== Homo sapiens BIRC2, Baculoviral IAP repeat-containing protein 2 [Q13490] ==

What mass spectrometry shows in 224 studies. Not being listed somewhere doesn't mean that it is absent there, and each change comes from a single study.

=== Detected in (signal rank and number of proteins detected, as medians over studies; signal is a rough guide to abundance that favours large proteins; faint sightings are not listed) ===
- prostate cancer organoids  no. 1200 of 7100 (1 study)
- RCC4 cells  no. 1500 of 6300 (1 study)
- RC-K8 cells  no. 2000 of 7800 (1 study)
- A549-ACE2 cells (Homo sapiens with Severe acute respiratory syndrome coronavirus 2)  no. 2100 of 6300 (1 study)
- A549-ACE2 cells  no. 2200 of 6300 (1 study)
- NCI-H1568 cells  no. 2400 of 7200 (1 study)
- 2-cell embryo  no. 2300 of 6100 (1 study)
- germinal vesicle oocytes  no. 2400 of 6000 (1 study)
- osteoblasts  no. 2600 of 7100 (1 study)
- dermal fibroblasts  no. 2400 of 5800 (3 studies, 1700 to 5700)
- iPSC-derived neuronal cells  no. 2800 of 7600 (1 study)
- osteosarcoma cells  no. 2700 of 7100 (1 study)
- Hs 578T cells  no. 2400 of 5500 (1 study)
- bone marrow mesenchymal stem cells  no. 2700 of 7100 (1 study)
- TIG-3 cells  no. 2700 of 6700 (1 study)
- ES-2 cells  no. 2300 of 4800 (1 study)
- luminal progenitor cells  no. 2600 of 5800 (1 study)
- HaCaT cells (Homo sapiens with Human alphaherpesvirus 1)  no. 2600 of 5800 (1 study)
- giant cell tumor of bone cells  no. 2800 of 7000 (1 study)
- iPSC-derived dopaminergic neurons  no. 3200 of 8800 (1 study)
- JJN-3 cells  no. 3100 of 8400 (1 study)
- choroid plexus organoids  no. 2700 of 6300 (1 study)
- A549 cells (Homo sapiens with Influenza A virus)  no. 3300 of 8800 (2 studies, 2000 to 4600)
- mesangial cells  no. 2900 of 6800 (1 study)
- NCI-H929 cells  no. 3400 of 8500 (1 study)
- BT-549 cells  no. 3100 of 7000 (3 studies, 2400 to 4800)
- 1321N1 cells  no. 3800 of 11000 (1 study)
- embryonic stem cells  no. 3600 of 9300 (2 studies, 3100 to 4200)
- urothelial cells  no. 3300 of 7500 (1 study)
- MD55A3 cells  no. 3400 of 7700 (1 study)
- hTERT RPE-1 cells  no. 3400 of 7800 (2 studies, 2500 to 4300)
- urothelial cells (Homo sapiens with BK polyomavirus)  no. 3300 of 7500 (1 study)
- fibroblasts  no. 3300 of 7300 (1 study)
- OVCAR-8 cells  no. 3000 of 6000 (1 study)
- fibroblasts (Homo sapiens with Murine respirovirus)  no. 3300 of 7300 (1 study)
- induced neurons  no. 3500 of 8100 (2 studies, 3400 to 3700)
- JHOC-5 cells  no. 2800 of 5100 (1 study)
- prefrontal cortex  no. 3700 of 8500 (1 study)
- medulloblastoma  no. 3600 of 8200 (1 study)
- medulloblastoma tumor  no. 3700 of 8300 (1 study)
- MCF7 and T47D cells  no. 3500 of 7400 (1 study)
- cancer-associated fibroblasts  no. 3400 of 6700 (2 studies, 2600 to 4100)
- SK-OV-3 cells  no. 2900 of 4900 (1 study)
- T47D cells  no. 3100 of 5800 (2 studies, 2200 to 4100)
- MM.1S cells  no. 3800 of 8300 (1 study)
- SK-MEL-28 cells  no. 4400 of 11000 (1 study)
- RKO cells  no. 3600 of 7000 (5 studies, 2400 to 4100)
- LNCaP AI cells  no. 3500 of 6700 (1 study)
- HPAC cells  no. 3400 of 6100 (1 study)
- IGROV1 cells  no. 3100 of 5200 (1 study)
- renal proximal tubular epithelial cells  no. 3700 of 7500 (1 study)
- GAMG cells  no. 3600 of 7000 (2 studies, 3100 to 4200)
- embryoid bodies  no. 3700 of 7200 (1 study)
- renal proximal tubular epithelial cells (Homo sapiens with BK polyomavirus)  no. 3800 of 7500 (1 study)
- A-498 cells  no. 3700 of 7400 (1 study)
- head and neck squamous cell carcinoma tumor  no. 4200 of 9200 (1 study)
- A549 cells (Homo sapiens with Simian adenovirus Y25 with Severe acute respiratory syndrome coronavirus 2)  no. 3500 of 6400 (1 study)
- articular chondrocytes  no. 3700 of 7200 (1 study)
- 1BR3-hTERT cells  no. 3800 of 7400 (1 study)
- SCaBER cells  no. 3200 of 5400 (1 study)
- trophectoderm-like cells  no. 4100 of 8600 (1 study)
- foreskin fibroblasts  no. 3800 of 7200 (1 study)
- SK-N-BE(2) cells  no. 3900 of 7600 (1 study)
- glioblastoma cells  no. 4200 of 8700 (2 studies, 3700 to 4600)
- cancer cell lines  no. 3700 of 6900 (2 studies, 2600 to 4800)
- HFFF-TERT fibroblasts (Homo sapiens with human cytomegalovirus)  no. 3400 of 5800 (1 study)
- BT-474 cells  no. 3500 of 6100 (3 studies, 2500 to 5100)
- hippocampus  no. 3100 of 4800 (1 study)
- MDA-MB-231 cells  no. 3600 of 6500 (12 studies, middle half 2500 to 4100)
- BT-20 cells  no. 4000 of 8100 (1 study)
- KURAMOCHI cells  no. 3200 of 5100 (1 study)
- HEK293 Flp-In cells  no. 4100 of 8400 (1 study)
- kidney tubular epithelial cells  no. 4300 of 9200 (1 study)
- LS180 cells  no. 4700 of 11000 (1 study)
- SW620 cells  no. 3900 of 7300 (2 studies)
- SW480 cells  no. 3900 of 7400 (2 studies, 3900 to 4000)
- HCT116 cells  no. 4100 of 7800 (5 studies, 3600 to 5400)
- iPSC-derived neural cells  no. 4200 of 8300 (1 study)
- MRC-5 cells (Homo sapiens with Simian adenovirus Y25 with Severe acute respiratory syndrome coronavirus 2)  no. 3600 of 5900 (1 study)
- A2780 cells  no. 3600 of 6100 (2 studies, 2700 to 4600)
- MFM223 and MDA-MB-231 cells  no. 3900 of 6900 (1 study)
- mammary xenograft tumor (Homo sapiens with Mus musculus)  no. 4200 of 8100 (1 study)
- AsPC-1 cells  no. 3900 of 6700 (1 study)
- Panc-1 cells  no. 3800 of 6600 (5 studies, 2800 to 4800)
- HEK293 cells  no. 4200 of 7700 (11 studies, middle half 3200 to 5200)
- K562 cells  no. 4100 of 7400 (6 studies, 1500 to 4700)
- KM12SM cells  no. 3900 of 6700 (1 study)
- blood neutrophils  no. 3400 of 5000 (1 study)
- MRC-5 cells  no. 3700 of 5900 (1 study)
- NB1 cells  no. 4400 of 8300 (2 studies, 3700 to 5100)
- A375 cells  no. 4300 of 8000 (5 studies, 3000 to 4900)
- SK-MEL-147 cells  no. 4300 of 8000 (1 study)
- H1299 cells  no. 4200 of 7500 (2 studies, 3900 to 4500)
- differentiated neural progenitor cells  no. 3700 of 5900 (1 study)
- cerebral organoids  no. 4200 of 7500 (3 studies, 3300 to 5200)
- HUVEC-CS cells  no. 3800 of 5900 (1 study)
- Panc 10.05 cells  no. 3600 of 5500 (1 study)
- HT-1080 cells  no. 4500 of 8500 (2 studies, 4100 to 5000)
- dermal microvascular endothelial cells  no. 4000 of 6500 (1 study)
- OCI-Ly1 cells  no. 4400 of 7900 (1 study)
- Flp-In 293 cells  no. 4400 of 7700 (1 study)
- Calu-3 cells (Homo sapiens with Severe acute respiratory syndrome coronavirus 2)  no. 4300 of 7400 (1 study)
- LPS141 cells  no. 4600 of 8200 (1 study)
- KM12C cells  no. 4200 of 6800 (1 study)
- NCI-H1975 cells  no. 4500 of 7900 (1 study)
- MDA-MB-468 cells  no. 4800 of 8800 (2 studies, 4300 to 5300)
- cholangiocytes  no. 4500 of 7500 (1 study)
- HCCLM3 cells  no. 3900 of 5800 (1 study)
- QBI-293 cells  no. 4300 of 7000 (1 study)
- Huh7 cells  no. 5100 of 9800 (3 studies, 4900 to 5400)
- iPSC-derived cardiac cells  no. 4300 of 6800 (1 study)
- DAOY cells  no. 4400 of 7000 (1 study)
- MEL202 R625G-DEG cells  no. 4600 of 7900 (1 study)
- Merkel cell carcinoma xenograft tumor (Homo sapiens with Mus musculus)  no. 5400 of 11000 (1 study)
- BLM cells  no. 4600 of 7700 (1 study)
- A549-hACE2 cells (Homo sapiens with Severe acute respiratory syndrome coronavirus 2)  no. 4300 of 6700 (1 study)
- U2OS cells  no. 4600 of 7600 (7 studies, 3600 to 6000)
- KBM-7 cells  no. 4600 of 7500 (1 study)
- Jurkat cells  no. 4700 of 7600 (2 studies, 4300 to 5000)
- umbilical vein endothelial cells  no. 4300 of 6500 (1 study)
- A549 cells  no. 4700 of 7700 (12 studies, middle half 4100 to 5100)
- A549-hACE2 cells  no. 4400 of 6700 (1 study)
- SH-SY5Y cells  no. 5100 of 9000 (6 studies, 3800 to 6300)
- iPSC-derived neurons  no. 4900 of 8200 (2 studies, 4500 to 5200)
- ARPE-19 cells  no. 4900 of 8300 (1 study)
- white matter  no. 4500 of 6900 (1 study)
- breast tumor  no. 4500 of 6700 (1 study)
- LP-1 cells  no. 4900 of 8100 (1 study)
- THP-1 macrophages  no. 4600 of 7100 (1 study)
- iPSC-derived midbrain progenitor cells  no. 4500 of 6700 (1 study)
- SUM159PT cells  no. 4400 of 6400 (1 study)
- BJ-5ta cells  no. 4400 of 6400 (1 study)
- NCI-H2030 cells  no. 4900 of 7900 (1 study)
- HAP1 cells  no. 4700 of 7400 (4 studies, 3700 to 5500)
- lymphoma cell lines  no. 5300 of 9100 (1 study)
- iPSC-derived microglia  no. 4500 of 6500 (1 study)
- induced pluripotent stem cells  no. 4900 of 7900 (4 studies, 3800 to 6000)
- HUVEC  no. 5200 of 8900 (2 studies, 4700 to 5700)
- MIA PaCa-2 cells  no. 5200 of 8600 (1 study)
- NCI-H660 cells  no. 5400 of 9500 (1 study)
- MCF-7 cells  no. 4700 of 6900 (7 studies, 930 to 6100)
- Ishikawa cells  no. 4600 of 6800 (1 study)
- SNU-423 cells  no. 4600 of 6600 (1 study)
- lentoid bodies  no. 5300 of 8700 (1 study)
- LM2 cells  no. 4900 of 7400 (1 study)
- placenta barrier model  no. 4800 of 7200 (1 study)
- U-87 MG cells  no. 4900 of 7400 (1 study)
- D283 Med cells  no. 5500 of 9600 (1 study)
- pancreatic neuroendocrine neoplasm  no. 4700 of 7000 (1 study)
- HEK293T cells  no. 5000 of 7700 (8 studies, middle half 4700 to 5500)
- HT-29 cells  no. 5400 of 9100 (3 studies, 3300 to 6000)
- endothelial colony forming cells  no. 5200 of 8300 (1 study)
- HaCaT cells  no. 5200 of 8400 (3 studies, 2600 to 5600)
- 293T cells  no. 5000 of 7600 (1 study)
- H441 cells  no. 5000 of 7700 (2 studies, 4900 to 5200)
- MAST109 cells  no. 5400 of 8700 (1 study)
- 293T cells (Homo sapiens with Severe acute respiratory syndrome coronavirus 2)  no. 5000 of 7600 (1 study)
- prostate cancer cells  no. 5700 of 9600 (1 study)
- SaOS-2 cells  no. 4900 of 7000 (1 study)
- PC-3 cells  no. 5100 of 7600 (3 studies, 3100 to 5600)
- SK-MEL-2 cells  no. 5300 of 8000 (1 study)
- SW1463 cells  no. 5500 of 8600 (1 study)
- Huh7 cells (Homo sapiens with Severe acute respiratory syndrome coronavirus 2)  no. 5200 of 7600 (1 study)
- OPM-2 cells  no. 5300 of 8100 (1 study)
- LNCaP cells  no. 5600 of 8800 (1 study)
- HMC3 cells  no. 5400 of 8100 (2 studies)
- Flp-In T-REx 293 cells  no. 5600 of 8300 (1 study)
- Mast97 cells  no. 5800 of 8700 (1 study)
- lung endothelial cells  no. 5700 of 8500 (1 study)
- DLD-1 cells  no. 6000 of 9300 (2 studies, 5300 to 6800)
- HepG2 cells  no. 5700 of 8200 (6 studies, 5000 to 5900)
- liver endothelial cells  no. 5900 of 8400 (1 study)
- kidney endothelial cells  no. 5900 of 8500 (1 study)
- brain endothelial cells  no. 5900 of 8500 (1 study)
- iPSC-derived macrophages  no. 6200 of 9100 (1 study)
- lung  no. 6500 of 9800 (2 studies, 6000 to 7000)
- PSN1 cells  no. 6200 of 8900 (1 study)
- SNU-C5 cells (Homo sapiens with Escherichia coli)  no. 6300 of 9100 (1 study)

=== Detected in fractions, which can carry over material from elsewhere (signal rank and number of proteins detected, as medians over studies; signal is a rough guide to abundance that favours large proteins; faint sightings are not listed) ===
- iPSC-derived motor neurons, synaptosomes  no. 730 of 3300 (1 study)

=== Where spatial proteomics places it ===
- cytosol  HEK293 cells, A549 cells

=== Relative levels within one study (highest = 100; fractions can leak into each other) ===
- HCC1187 cells 100, BT-549 cells 85, HCC1954 cells 84, SK-BR-3 cells 83, down to LCC2 cells 57
- PANC-1 cells 100, HPAC cells 69, AsPC-1 cells 52, Panc 10.05 cells 50, down to SW1990 cells 10

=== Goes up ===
- EBV infection (2 days) vs uninfected [primary B cells isolated from human peripheral blood and cultured]: 1.5-fold (n=3)
- EBV infection (4 days) vs uninfected [primary B cells isolated from human peripheral blood and cultured]: 1.7-fold (n=3)
- EBV infection (7 days) vs uninfected [primary B cells isolated from human peripheral blood and cultured]: 1.9-fold (n=3)
- EBV infection (14 days) vs uninfected [primary B cells isolated from human peripheral blood and cultured]: 2-fold (n=3)
- EBV infection (28 days) vs uninfected [primary B cells isolated from human peripheral blood and cultured]: 1.8-fold (n=3)
- 15 h (M/early G1) vs 0 h after release from palbociclib arrest [human hTERT-RPE-1 cells synchronised with palbociclib]: 1.3-fold (n=2)
- Ngn2-induced neurons (18 days) vs hiPSCs [human hiPSC-derived Ngn2-induced neurons vs human hiPSCs]: 6.1-fold (n=2)
- day 12 vs day 0 of neuronal differentiation [H9 human embryonic stem cells differentiating into induced neurons by NGN2 induction]: 1.3-fold (n=2)
- chronic BRAF-inhibitor resistant vs parental, both DMSO-treated [human K029A melanoma cells]: 1.8-fold (n=3)
- long-term estrogen-deprived (LTED) cells in their own estrogen-free medium vs parental cells in normal medium [human MCF7 breast cancer cells]: 1.5-fold (n=3)
- palbociclib alone (enlarged) vs palbociclib plus Torin1 for 6 days [human RPE1 cells arrested in G1 with palbociclib]: 1.4-fold (n=3)
- enlarged cells vs contact-inhibited cells, both in palbociclib for 6 days [human RPE1 cells arrested in G1 with palbociclib]: 1.4-fold (n=3)
- hypoxia vs normoxia, both at pH 6.4 [human SW1222 colorectal cancer cells]: 1.7-fold (n=3)

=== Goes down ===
- 6 Gy irradiation (48 h) vs untreated, in PBRM1 knockout cells [human 1BR3-hTERT immortalized fibroblasts]: 1.4-fold (n=2)
- covalent PIN1 inhibitor CL41 vs DMSO [cultured human cells]: 1.3-fold (n=2)
- MERS-CoV infection (24 h) vs mock [human Huh7 hepatoma cells]: 1.4-fold (n=3)
- Inflachromene (5 days) vs untreated [proliferative early-passage human IMR90 lung fibroblasts]: 1.9-fold (n=3)
- DMAG-17 (3 days) vs untreated [proliferative early-passage human IMR90 lung fibroblasts]: 1.5-fold (n=3)
- serum starvation (0.01% FBS, 1 day) vs complete medium [proliferative early-passage human IMR90 lung fibroblasts]: 1.5-fold (n=3)
- HSV-1 (MOI 0.1, 5 days) vs mock infection [human iPSC-derived (KOLF2.1J) neurons differentiated for 21 days]: 1.7-fold (n=3)
- HSV-1 (MOI 1, 5 days) vs mock infection [human iPSC-derived (KOLF2.1J) neurons differentiated for 21 days]: 1.9-fold (n=3)
- differentiation day 1 (24 h) vs proliferating myoblasts (day -1) [immortalized human KM155C25 skeletal muscle satellite cells]: 1.3-fold (n=3)
- differentiation day 2 (48 h) vs proliferating myoblasts (day -1) [immortalized human KM155C25 skeletal muscle satellite cells]: 1.5-fold (n=3)
- differentiation day 3 (72 h) vs proliferating myoblasts (day -1) [immortalized human KM155C25 skeletal muscle satellite cells]: 1.6-fold (n=3)
- differentiation day 4 (96 h) vs proliferating myoblasts (day -1) [immortalized human KM155C25 skeletal muscle satellite cells]: 1.6-fold (n=3)
- tamoxifen-resistant (TAMR) vs parental, both serum-starved and unstimulated [human MCF7 breast cancer cells]: 1.9-fold (n=3)
- E14 (1 µM, 18 h) vs DMSO [human MM.1S multiple myeloma cells]: 1.7-fold (n=4)
- 5 uM brequinar (24 h) vs DMSO [human PaTu-8902 pancreatic cancer cells]: 1.3-fold (n=3)
- 500 nM brequinar (7 days) vs DMSO [human PaTu-8902 pancreatic cancer cells]: 1.4-fold (n=3)
- 5 uM brequinar (7 days) vs DMSO [human PaTu-8902 pancreatic cancer cells]: 1.5-fold (n=3)
- 10 µM TBBPA vs DMSO (8 days) [in vitro differentiated human SGBS adipocytes]: 1.5-fold (n=4)
- EPEC-1 TirAA infection (2 h) vs uninfected [human SNU-C5 colorectal cancer cells]: 2.1-fold (n=2)
- MVA infection (12 h) vs mock-infected (12 h) [PMA-differentiated human THP-1 macrophages]: 1.6-fold (n=2)
- MVA infection with cytosine arabinoside (12 h) vs mock-infected (12 h) [PMA-differentiated human THP-1 macrophages]: 1.4-fold (n=2)

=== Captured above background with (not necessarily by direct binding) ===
- GST-Spike tail (1237-1273) pull-down vs GST alone [glutathione-Sepharose pull-downs from human 293T cell lysate]: quantified only in Full tail (n=3)
- AXIN1 pull-down vs rabbit IgG, both DMSO 30 min [immunoprecipitates from human HCT116 cells]: 22-fold (n=4)
- ubiquitin bait vs empty beads [affinity enrichments from human HEK293 cell extracts]: quantified only in Ub (n=3)
- pS65-ubiquitin bait vs empty beads [affinity enrichments from human HEK293 cell extracts]: quantified only in pUb (n=3)
- non-hydrolyzable pS65-ubiquitin bait vs empty beads [affinity enrichments from human HEK293 cell extracts]: quantified only in nh-pUb (n=3)
- wild-type GCase pull-down vs empty vector control [anti-FLAG pull-downs from human Flp-In T-REx HEK293 cells inducibly expressing V5-FLAG-tagged GCase or empty vector]: 6.2-fold (n=2)
- E326K GCase pull-down vs empty vector control [anti-FLAG pull-downs from human Flp-In T-REx HEK293 cells inducibly expressing V5-FLAG-tagged GCase or empty vector]: 6-fold (n=2)
- L444P GCase pull-down vs empty vector control [anti-FLAG pull-downs from human Flp-In T-REx HEK293 cells inducibly expressing V5-FLAG-tagged GCase or empty vector]: 3.9-fold (n=2)
- RIPK2-miniTurbo pull-down vs GFP-miniTurbo, both DMSO [streptavidin pull-downs of miniTurbo proximity labelling in human Flp-In T-REx 293 cells]: 5-fold (n=3)
- PRICKLE2 miniTurboID vs miniTurboID alone [streptavidin pull-downs of biotinylated proteins from human HEK293 T-REx cells expressing miniTurboID-V5]: 7.4-fold (n=5)
- PRICKLE3 miniTurboID vs miniTurboID alone [streptavidin pull-downs of biotinylated proteins from human HEK293 T-REx cells expressing miniTurboID-V5]: 5.9-fold (n=5)
- biotinylated TNF pulldown vs unlabeled TNF control [TNF receptor complexes pulled down with TNF from human melanoma cells]: 18-fold (n=3)
- MX2-TurboID fusion vs TurboID released from MX2 (T2A control), both infected with HSV-1 [streptavidin pull-downs of biotinylated proteins from human U87-MG cells expressing doxycycline-induced MX2 constructs with TurboID]: 2.7-fold (n=4)

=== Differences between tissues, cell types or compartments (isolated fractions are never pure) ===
- nucleus vs cytosol, resting cells [Homo sapiens CD4+ T cells]: 2.4-fold lower (n=3)
- membrane/organelle fraction vs cytosol, resting cells [Homo sapiens CD4+ T cells]: 2.2-fold lower (n=3)
- foreskin fibroblasts vs H9 embryonic stem cells [Homo sapiens]: 1.3-fold higher (n=3)
- foreskin fibroblasts vs HS980 embryonic stem cells [Homo sapiens]: 1.4-fold higher (n=3)
- RKO cells vs iPSCs [Homo sapiens]: 1.7-fold higher (n=3)

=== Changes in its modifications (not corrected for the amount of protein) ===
- S253 phosphorylation (Q13490): 30 min anti-IgM stimulation vs unstimulated, both with DMSO solvent [human BL-2 Burkitt lymphoma cells]: 1.4-fold higher (n=2)
- S557 phosphorylation (Q13490): okadaic acid vs untreated [human retinal pigment epithelial cells]: 1.5-fold higher (n=3)
- Y153 phosphorylation (Q13490): 10% serum (10 min) vs untreated [human cardiac myocytes (HCM) in culture]: 3.9-fold lower (n=4)
- Y153 phosphorylation (Q13490): 10% serum (10 min) vs untreated [human HepG2 cells]: 2.6-fold higher (n=4)